== Saccharomyces cerevisiae PSG1 (PMA1 stabilization in the Golgi protein 1) ==

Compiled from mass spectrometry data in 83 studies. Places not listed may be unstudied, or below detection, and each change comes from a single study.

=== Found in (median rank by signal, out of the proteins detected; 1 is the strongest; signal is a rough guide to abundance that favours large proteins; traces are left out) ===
- cultured cells: no. 1200 of 3300 (70 studies, middle half 1000 to 1400)
- colonies: no. 1500 of 2500 (1 study)
- meiotic cells: no. 1600 of 2600 (1 study)

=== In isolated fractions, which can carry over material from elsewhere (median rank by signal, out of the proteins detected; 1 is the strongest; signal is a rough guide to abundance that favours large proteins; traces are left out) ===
- cultured cells, ER membranes, Rtn1 immunoisolation: no. 100 of 1600 (1 study)
- cultured cells, carbonate-washed membranes: no. 140 of 2900 (1 study)
- cultured cells, 12,000 g pellet: no. 340 of 3600 (1 study)
- cultured cells, vacuolar membrane: no. 310 of 2600 (1 study)
- cultured cells, 24,000 g pellet: no. 370 of 3400 (1 study)
- cultured cells, mitochondria: no. 470 of 3000 (3 studies, 460 to 820)
- cultured cells, 6,000 g pellet: no. 580 of 4000 (1 study)
- cultured cells, crude membranes: no. 550 of 3500 (1 study)
- cultured cells, vacuoles: no. 430 of 2000 (1 study)
- cultured cells, 1,000 g pellet: no. 790 of 3900 (1 study)
- cultured cells, 3,000 g pellet: no. 810 of 3900 (1 study)
- cultured cells, nucleus: no. 780 of 3300 (1 study)
- cultured cells, insoluble fraction: no. 790 of 3000 (2 studies, 750 to 830)
- cultured cells, 78,000 g pellet: no. 770 of 2800 (1 study)
- cultured cells, chromatin: no. 1300 of 4600 (1 study)

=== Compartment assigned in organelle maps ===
- golgi apparatus: yeast cells
- Golgi apparatus: yeast cells

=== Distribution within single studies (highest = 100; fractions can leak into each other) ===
- fractions of cultured cells: ER membranes, Rtn1 immunoisolation 100, carbonate-washed membranes 36, crude membranes 13, whole 5
- fractions of cultured cells: 100 kDa filter retentate 100
- fractions of cultured cells: 12,000 g pellet 100, 24,000 g pellet 83, 6,000 g pellet 72, 3,000 g pellet 54, down to 78,000 g pellet 22

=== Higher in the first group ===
- oleate vs glucose as carbon source — whole cells of Saccharomyces cerevisiae strain BY4741 — 2.3x (n=4)

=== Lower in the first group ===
- nitrogen limitation (C/N 50) vs carbon limitation — Saccharomyces cerevisiae chemostat cultures at dilution rate 0.2 per hour — 1.3x (n=2)
- desiccated and rehydrated soluble fraction vs total lysate — clarified lysate of Saccharomyces cerevisiae BY4742 cells from log-phase culture — 3.5x (n=3)

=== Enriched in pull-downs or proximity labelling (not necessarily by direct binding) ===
- HA-PUB1 WT pull-down vs background control pull-down — anti-HA pull-downs from Saccharomyces cerevisiae cell lysates — 7.3x (n=5)
- HA-PUB1 mutant N pull-down vs background control pull-down — anti-HA pull-downs from Saccharomyces cerevisiae cell lysates — 3.9x (n=5)
- wild-type uS5-FTP pull-down vs FTP alone — FTP affinity purifications from Saccharomyces cerevisiae cells — quantified only in uS5 wild type (n=4)
- ALFA-tagged Lcb1 lacking transmembrane helix 1 pull-down vs untagged control pull-down — anti-ALFA pull-downs from Saccharomyces cerevisiae cells — 2.6x (n=3)